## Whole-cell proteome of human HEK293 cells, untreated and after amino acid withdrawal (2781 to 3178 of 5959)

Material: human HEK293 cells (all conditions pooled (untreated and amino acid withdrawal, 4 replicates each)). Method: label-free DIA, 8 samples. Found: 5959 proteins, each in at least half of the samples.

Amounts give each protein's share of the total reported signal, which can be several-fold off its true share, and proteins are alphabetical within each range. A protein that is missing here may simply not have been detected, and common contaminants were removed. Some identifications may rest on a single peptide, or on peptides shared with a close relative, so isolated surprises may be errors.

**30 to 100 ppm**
gene_name	protein_name
ABCB6	ATP-binding cassette sub-family B member 6
ACAA1	3-ketoacyl-CoA thiolase, peroxisomal
ACAD9	Complex I assembly factor ACAD9, mitochondrial
ACTR10	Actin-related protein 10
ADGB	Androglobin
AIF1L	Allograft inflammatory factor 1-like
ALDH16A1	Aldehyde dehydrogenase family 16 member A1
ALDH3A2	Aldehyde dehydrogenase family 3 member A2
ANK3	Ankyrin-3
ANKMY2	Ankyrin repeat and MYND domain-containing protein 2
ANLN	Anillin
ARHGEF2	Rho guanine nucleotide exchange factor 2
ARK2N	Protein ARK2N
ARL1	ADP-ribosylation factor-like protein 1
ASF1A	Histone chaperone ASF1A
ASH2L	Set1/Ash2 histone methyltransferase complex subunit ASH2
ATG16L1	Autophagy-related protein 16-1
ATG5	Autophagy protein 5
ATG9A	Autophagy-related protein 9A
ATM	Serine-protein kinase ATM
ATP6V1D	V-type proton ATPase subunit D
ATP6V1F	V-type proton ATPase subunit F
ATXN7L3B	Ataxin-7-like protein 3B
AURKB	Aurora kinase B
BAG3	BAG family molecular chaperone regulator 3
BAG5	BAG family molecular chaperone regulator 5
BID	BH3-interacting domain death agonist
BIRC6	Dual E2 ubiquitin-conjugating enzyme/E3 ubiquitin-protein ligase BIRC6
BLVRB	Flavin reductase (NADPH)
BOD1	Biorientation of chromosomes in cell division protein 1
BOLA1	BolA-like protein 1
BPTF	Nucleosome-remodeling factor subunit BPTF
BRAT1	Integrator complex assembly factor BRAT1
BRPF1	Peregrin
BUB1B	Mitotic checkpoint serine/threonine-protein kinase BUB1 beta
C19orf53	Leydig cell tumor 10 kDa protein homolog
C1D	Nuclear nucleic acid-binding protein C1D
C2orf49	Ashwin
C5orf22	UPF0489 protein C5orf22
CAB39L	Calcium-binding protein 39-like
CAMK1	Calcium/calmodulin-dependent protein kinase type 1
CARNMT1	Carnosine N-methyltransferase
CC2D1A	Coiled-coil and C2 domain-containing protein 1A
CCDC117	Coiled-coil domain-containing protein 117
CCDC22	Coiled-coil domain-containing protein 22
CCDC9	Coiled-coil domain-containing protein 9
CCNT1	Cyclin-T1
CDC34	Ubiquitin-conjugating enzyme E2 R1
CDIPT	CDP-diacylglycerol--inositol 3-phosphatidyltransferase
CDK5	Cyclin-dependent kinase 5
CDK8	Cyclin-dependent kinase 8
CERS2	Ceramide synthase 2
CHCHD4	Mitochondrial intermembrane space import and assembly protein 40
CHD1	Chromodomain-helicase-DNA-binding protein 1
CHEK1	Serine/threonine-protein kinase Chk1
CHMP7	Charged multivesicular body protein 7
CHP1	Calcineurin B homologous protein 1
CKS1B	Cyclin-dependent kinases regulatory subunit 1
CLCC1	Chloride channel CLIC-like protein 1
CLP1	Polyribonucleotide 5'-hydroxyl-kinase Clp1
CNOT9	CCR4-NOT transcription complex subunit 9
COL4A2	Collagen alpha-2(IV) chain
COMT	Catechol O-methyltransferase
COPS8	COP9 signalosome complex subunit 8
COQ8A	Atypical kinase COQ8A, mitochondrial
CPSF4	Cleavage and polyadenylation specificity factor subunit 4
CRLF3	Cytokine receptor-like factor 3
CRYZL1	Quinone oxidoreductase-like protein 1
CSRP2	Cysteine and glycine-rich protein 2
CSTF2T	Cleavage stimulation factor subunit 2 tau variant
CYB5A	Cytochrome b5
DAP3	Small ribosomal subunit protein mS29
DCP1A	mRNA-decapping enzyme 1A
DCTN5	Dynactin subunit 5
DDX11L8/DDX11	Putative ATP-dependent DNA helicase DDX11-like protein 8
DGCR8	Microprocessor complex subunit DGCR8
DHCR24	Delta(24)-sterol reductase
DHCR7	7-dehydrocholesterol reductase
DHX29	ATP-dependent RNA helicase DHX29
DHX33	ATP-dependent RNA helicase DHX33
DIAPH3	Protein diaphanous homolog 3
DICER1	Endoribonuclease Dicer
DNA2	DNA replication ATP-dependent helicase/nuclease DNA2
DNAJC17	DnaJ homolog subfamily C member 17
DNASE2	Deoxyribonuclease-2-alpha
DPCD	Protein DPCD
ECD	Protein ecdysoneless homolog
ECT2	Protein ECT2
EED	Polycomb protein EED
EHMT1	Histone-lysine N-methyltransferase EHMT1
EHMT2	Histone-lysine N-methyltransferase EHMT2
ELP6	Elongator complex protein 6
ERBIN	Erbin
ERCC6L	DNA excision repair protein ERCC-6-like
ETNK1	Ethanolamine kinase 1
EXOC2	Exocyst complex component 2
EXOC8	Exocyst complex component 8
FAHD2A	Oxaloacetate tautomerase FAHD2A, mitochondrial
FAM3C	Protein FAM3C
FAM91A1	Protein FAM91A1
FANCD2	Fanconi anemia group D2 protein
FBXO28	F-box only protein 28
FBXO3	F-box only protein 3
FHL3	Four and a half LIM domains protein 3
FKBP14	Peptidyl-prolyl cis-trans isomerase FKBP14
FKBP8	Peptidyl-prolyl cis-trans isomerase FKBP8
FKBP9	Peptidyl-prolyl cis-trans isomerase FKBP9
FOXJ3	Forkhead box protein J3
GALM	Galactose mutarotase
GALNT2	Polypeptide N-acetylgalactosaminyltransferase 2
GCDH	Glutaryl-CoA dehydrogenase, mitochondrial
GCLC	Glutamate--cysteine ligase catalytic subunit
GCSH	Glycine cleavage system H protein, mitochondrial
GDAP2	Ganglioside-induced differentiation-associated protein 2
GGA2	ADP-ribosylation factor-binding protein GGA2
GLA	Alpha-galactosidase A
GLB1	Beta-galactosidase
GLE1	mRNA export factor GLE1
GMEB2	Glucocorticoid modulatory element-binding protein 2
GOLGA2	Golgin subfamily A member 2
GOSR1	Golgi SNAP receptor complex member 1
GPATCH11	G patch domain-containing protein 11
GPN3	GPN-loop GTPase 3
GRK2	Beta-adrenergic receptor kinase 1
GSK3B	Glycogen synthase kinase-3 beta
HDGFL3	Hepatoma-derived growth factor-related protein 3
HIBADH	3-hydroxyisobutyrate dehydrogenase, mitochondrial
HS1BP3	HCLS1-binding protein 3
IDH3G	Isocitrate dehydrogenase [NAD] subunit gamma, mitochondrial
IFRD2	Interferon-related developmental regulator 2
IKBKG	NF-kappa-B essential modulator
INCENP	Inner centromere protein
INIP	SOSS complex subunit C
INTS3	Integrator complex subunit 3
INTS7	Integrator complex subunit 7
IRAK1	Interleukin-1 receptor-associated kinase 1
IRF2BP1	Interferon regulatory factor 2-binding protein 1
ISOC2	Isochorismatase domain-containing protein 2
IST1	IST1 homolog
ISY1	Pre-mRNA-splicing factor ISY1 homolog
ITCH	E3 ubiquitin-protein ligase Itchy homolog
ITPK1	Inositol-tetrakisphosphate 1-kinase
JAM3	Junctional adhesion molecule C
KAT8	Histone acetyltransferase KAT8
KATNA1	Katanin p60 ATPase-containing subunit A1
KEAP1	Kelch-like ECH-associated protein 1
KIF23	Kinesin-like protein KIF23
LAGE3	EKC/KEOPS complex subunit LAGE3
LAMB1	Laminin subunit beta-1
LARS2	Leucine--tRNA ligase, mitochondrial
LATS1	Serine/threonine-protein kinase LATS1
LCMT1	Leucine carboxyl methyltransferase 1
LGMN	Legumain
LPP	Lipoma-preferred partner
LSM1	U6 snRNA-associated Sm-like protein LSm1
LSS	Lanosterol synthase
LTN1	E3 ubiquitin-protein ligase listerin
LUZP1	Leucine zipper protein 1
MACROD1	ADP-ribose glycohydrolase MACROD1
MAGED2	Melanoma-associated antigen D2
MAP2K3	Dual specificity mitogen-activated protein kinase kinase 3
MAP3K20	Mitogen-activated protein kinase kinase kinase 20
MAP3K4	Mitogen-activated protein kinase kinase kinase 4
MAP3K7	Mitogen-activated protein kinase kinase kinase 7
MAP4K5	Mitogen-activated protein kinase kinase kinase kinase 5
MAP7D3	MAP7 domain-containing protein 3
MAPKAPK2	MAP kinase-activated protein kinase 2
MAX	Protein max
MAZ	Myc-associated zinc finger protein
ME1	NADP-dependent malic enzyme
ME2	NAD-dependent malic enzyme, mitochondrial
MEA1	Male-enhanced antigen 1
MED17	Mediator of RNA polymerase II transcription subunit 17
MED20	Mediator of RNA polymerase II transcription subunit 20
MED23	Mediator of RNA polymerase II transcription subunit 23
MED25	Mediator of RNA polymerase II transcription subunit 25
METTL2B	tRNA N(3)-cytidine methyltransferase METTL2B
MGME1	Mitochondrial genome maintenance exonuclease 1
MIPEP	Mitochondrial intermediate peptidase
MKI67	Proliferation marker protein Ki-67
MORC2	ATPase MORC2
MORF4L2	Mortality factor 4-like protein 2
MPI	Mannose-6-phosphate isomerase
MPST	3-mercaptopyruvate sulfurtransferase
MRPL16	Large ribosomal subunit protein uL16m
MRPL18	Large ribosomal subunit protein uL18m
MRPL22	Large ribosomal subunit protein uL22m
MRPL23	Large ribosomal subunit protein uL23m
MRPL28	Large ribosomal subunit protein bL28m
MRPL4	Large ribosomal subunit protein uL4m
MRPL40	Large ribosomal subunit protein mL40
MRPL43	Large ribosomal subunit protein mL43
MRPL46	Large ribosomal subunit protein mL46
MRPS12	Small ribosomal subunit protein uS12m
MRPS15	Small ribosomal subunit protein uS15m
MRPS16	Small ribosomal subunit protein bS16m
MRPS18C	Small ribosomal subunit protein bS18m
MSI1	RNA-binding protein Musashi homolog 1
MSTO1	Protein misato homolog 1
MTFR1	Mitochondrial fission regulator 1
MTHFS	5-formyltetrahydrofolate cyclo-ligase
MTMR1	Phosphatidylinositol-3-phosphate phosphatase MTMR1
MTOR	Serine/threonine-protein kinase mTOR
MVB12A	Multivesicular body subunit 12A
MYO18B	Unconventional myosin-XVIIIb
MYO1C	Unconventional myosin-Ic
MYO1D	Unconventional myosin-Id
MYO6	Unconventional myosin-VI
NAA35	N-alpha-acetyltransferase 35, NatC auxiliary subunit
NAF1	H/ACA ribonucleoprotein complex non-core subunit NAF1
NCAPD3	Condensin-2 complex subunit D3
NCKAP1	Nck-associated protein 1
NDC80	Kinetochore protein NDC80 homolog
NDUFA10	NADH dehydrogenase [ubiquinone] 1 alpha subcomplex subunit 10, mitochondrial
NDUFA7	NADH dehydrogenase [ubiquinone] 1 alpha subcomplex subunit 7
NDUFAF4	NADH dehydrogenase [ubiquinone] 1 alpha subcomplex assembly factor 4
NDUFB5	NADH dehydrogenase [ubiquinone] 1 beta subcomplex subunit 5, mitochondrial
NDUFB9	NADH dehydrogenase [ubiquinone] 1 beta subcomplex subunit 9
NME7	Nucleoside diphosphate kinase homolog 7
NOL12	Nucleolar protein 12
NT5C3A	Cytosolic 5'-nucleotidase 3A
NT5C3B	7-methylguanosine phosphate-specific 5'-nucleotidase
NT5DC2	5'-nucleotidase domain-containing protein 2
NUDCD3	NudC domain-containing protein 3
NUDT4	Diphosphoinositol polyphosphate phosphohydrolase 2
NUDT9	ADP-ribose pyrophosphatase, mitochondrial
NUP42	Nucleoporin NUP42
ORC3	Origin recognition complex subunit 3
ORC5	Origin recognition complex subunit 5
OSBPL8	Oxysterol-binding protein-related protein 8
OTUD4	OTU domain-containing protein 4
OVCA2	Esterase OVCA2
OXA1L	Mitochondrial inner membrane protein OXA1L
PACSIN3	Protein kinase C and casein kinase substrate in neurons protein 3
PAK1	Serine/threonine-protein kinase PAK 1
PAPSS2	Bifunctional 3'-phosphoadenosine 5'-phosphosulfate synthase 2
PARD3	Partitioning defective 3 homolog
PCNT	Pericentrin
PCYT1A	Choline-phosphate cytidylyltransferase A
PDCL	Phosducin-like protein
PGK2	Phosphoglycerate kinase 2
PHIP	PH-interacting protein
PI4KB	Phosphatidylinositol 4-kinase beta
PIGK	GPI-anchor transamidase
PIGT	GPI-anchor transamidase component PIGT
PIK3C3	Phosphatidylinositol 3-kinase catalytic subunit type 3
PIR	Pirin
PLAA	Phospholipase A-2-activating protein
PLCB3	1-phosphatidylinositol 4,5-bisphosphate phosphodiesterase beta-3
PNKD	Probable thioesterase PNKD
POGLUT2	Protein O-glucosyltransferase 2
POLE	DNA polymerase epsilon catalytic subunit A
POLE2	DNA polymerase epsilon subunit 2
POLR1F	DNA-directed RNA polymerase I subunit RPA43
POLR3E	DNA-directed RNA polymerase III subunit RPC5
POM121C	Nuclear envelope pore membrane protein POM 121C
POP7	Ribonuclease P protein subunit p20
POU2F1	POU domain, class 2, transcription factor 1
PPAN	Suppressor of SWI4 1 homolog
PPIL2	RING-type E3 ubiquitin-protein ligase PPIL2
PPIL3	Peptidyl-prolyl cis-trans isomerase-like 3
PPP1R11	E3 ubiquitin-protein ligase PPP1R11
PPP1R9B	Neurabin-2
PPP2R5E	Serine/threonine-protein phosphatase 2A 56 kDa regulatory subunit epsilon isoform
PPP4R3B	Serine/threonine-protein phosphatase 4 regulatory subunit 3B
PPP6R1	Serine/threonine-protein phosphatase 6 regulatory subunit 1
PRAF2	PRA1 family protein 2
PRCP	Lysosomal Pro-X carboxypeptidase
PRKACA	cAMP-dependent protein kinase catalytic subunit alpha
PRKCD	Protein kinase C delta type
PRKCE	Protein kinase C epsilon type
PRUNE1	Exopolyphosphatase PRUNE1
PSMD10	26S proteasome non-ATPase regulatory subunit 10
PSME3IP1	PSME3-interacting protein
PTK2	Focal adhesion kinase 1
PTK7	Inactive tyrosine-protein kinase 7
PTP4A1	Protein tyrosine phosphatase type IVA 1
PVR	Poliovirus receptor
PYCR3	Pyrroline-5-carboxylate reductase 3
RAB11FIP1	Rab11 family-interacting protein 1
RAB23	Ras-related protein Rab-23
RAC3	Ras-related C3 botulinum toxin substrate 3
RAD18	E3 ubiquitin-protein ligase RAD18
RAMAC	RNA guanine-N7 methyltransferase activating subunit
RBBP5	Retinoblastoma-binding protein 5
RBBP6	E3 ubiquitin-protein ligase RBBP6
RBM12B	RNA-binding protein 12B
RBM19	Probable RNA-binding protein 19
RBM28	RNA-binding protein 28
RBM7	RNA-binding protein 7
RBMXL1	RNA binding motif protein, X-linked-like-1
RBPJ	Recombining binding protein suppressor of hairless
REPS1	RalBP1-associated Eps domain-containing protein 1
RHOG	Rho-related GTP-binding protein RhoG
RLIG1	RNA ligase 1
RMDN1	Regulator of microtubule dynamics protein 1
RPF1	Ribosome production factor 1
RPP21	Ribonuclease P protein subunit p21
RPS19BP1	Active regulator of SIRT1
RPS6KA5	Ribosomal protein S6 kinase alpha-5
RPUSD2	Pseudouridylate synthase RPUSD2
RRM2B	Ribonucleoside-diphosphate reductase subunit M2 B
RRP8	Ribosomal RNA-processing protein 8
RWDD4	RWD domain-containing protein 4
SAAL1	Protein SAAL1
SAP30	Histone deacetylase complex subunit SAP30
SBF1	Myotubularin-related protein 5
SCAF1	Splicing factor, arginine/serine-rich 19
SCAMP2	Secretory carrier-associated membrane protein 2
SCCPDH	Saccharopine dehydrogenase-like oxidoreductase
SCLY	Selenocysteine lyase
SCYL2	SCY1-like protein 2
SEC23B	Protein transport protein Sec23B
SEC24A	Protein transport protein Sec24A
SESN2	Sestrin-2
SETD3	Actin-histidine N-methyltransferase
SHMT1	Serine hydroxymethyltransferase, cytosolic
SHTN1	Shootin-1
SKA3	Spindle and kinetochore-associated protein 3
SLC25A24	Mitochondrial adenyl nucleotide antiporter SLC25A24
SLC25A4	ADP/ATP translocase 1
SLC39A14	Metal cation symporter ZIP14
SLC7A5	Large neutral amino acids transporter small subunit 1
SLU7	Pre-mRNA-splicing factor SLU7
SMAD4	Mothers against decapentaplegic homolog 4
SMARCD2	SWI/SNF-related matrix-associated actin-dependent regulator of chromatin subfamily D member 2
SPC24	Kinetochore protein Spc24
SPNS1	Protein spinster homolog 1
SPOUT1	28S rRNA (uridine-N(3))-methyltransferase
SPTBN2	Spectrin beta chain, non-erythrocytic 2
SRPK2	SRSF protein kinase 2
STAM	Signal transducing adapter molecule 1
STAT5B	Signal transducer and activator of transcription 5B
STK39	STE20/SPS1-related proline-alanine-rich protein kinase
STRIP1	Striatin-interacting protein 1
SUGP1	SURP and G-patch domain-containing protein 1
SURF2	Surfeit locus protein 2
SUZ12	Polycomb protein SUZ12
SYT6	Synaptotagmin-6
TACO1	Translational activator of cytochrome c oxidase 1
TAF8	Transcription initiation factor TFIID subunit 8
TAF9B	Transcription initiation factor TFIID subunit 9B
TATDN1	Deoxyribonuclease TATDN1
TCF25	Ribosome quality control complex subunit TCF25
TDP2	Tyrosyl-DNA phosphodiesterase 2
TGS1	Trimethylguanosine synthase
THAP12	52 kDa repressor of the inhibitor of the protein kinase
THOC7	THO complex subunit 7
THTPA	Thiamine-triphosphatase
THUMPD3	tRNA (guanine(6)-N(2))-methyltransferase THUMP3
TICAM2/TMED7	TIR domain-containing adapter molecule 2
TJP1	Tight junction protein 1
TMED2	Transmembrane emp24 domain-containing protein 2
TNFRSF10B	Tumor necrosis factor receptor superfamily member 10B
TP53RK	EKC/KEOPS complex subunit TP53RK
TPRKB	EKC/KEOPS complex subunit TPRKB
TRIM24	Transcription intermediary factor 1-alpha
TRIM65	E3 ubiquitin-protein ligase TRIM65
TRIOBP	TRIO and F-actin-binding protein
TRIP10	Cdc42-interacting protein 4
TRIP12	E3 ubiquitin-protein ligase TRIP12
TRMT1L	tRNA (guanine(27)-N(2))-dimethyltransferase
TRMT5	tRNA (guanine(37)-N(1))-methyltransferase
TRUB1	Pseudouridylate synthase TRUB1
TSG101	Tumor susceptibility gene 101 protein
TSR3	18S rRNA aminocarboxypropyltransferase
TTC9C	Tetratricopeptide repeat protein 9C
TTF1	Transcription termination factor 1
TUBGCP4	Gamma-tubulin complex component 4
UBE2D1/UBE2D4	Ubiquitin-conjugating enzyme E2 D1
UBE2G1	Ubiquitin-conjugating enzyme E2 G1
UBE2G2	Ubiquitin-conjugating enzyme E2 G2
UBE2Q1	Ubiquitin-conjugating enzyme E2 Q1
UBE3A	Ubiquitin-protein ligase E3A
UBE4A	Ubiquitin conjugation factor E4 A
UNC119B	Protein unc-119 homolog B
USP11	Ubiquitin carboxyl-terminal hydrolase 11
UTRN	Utrophin
VIRMA	Protein virilizer homolog
VPS51	Vacuolar protein sorting-associated protein 51 homolog
WAPL	Wings apart-like protein homolog
WASF1	Actin-binding protein WASF1
WASH3P/WASH2P	Putative WAS protein family homolog 3
WASHC4	WASH complex subunit 4
WDR6	tRNA (34-2'-O)-methyltransferase regulator WDR6
WDR91	WD repeat-containing protein 91
XPO6	Exportin-6
XRN1	5'-3' exoribonuclease 1
YARS2	Tyrosine--tRNA ligase, mitochondrial
YKT6	Synaptobrevin homolog YKT6
YME1L1	ATP-dependent zinc metalloprotease YME1L1
YY1	Transcriptional repressor protein YY1
ZC3H7A	Zinc finger CCCH domain-containing protein 7A
ZFYVE16	Zinc finger FYVE domain-containing protein 16
ZMYM2	Zinc finger MYM-type protein 2
ZNF280C	Zinc finger protein 280C
ZNF593	Zinc finger protein 593
ZW10	Centromere/kinetochore protein zw10 homolog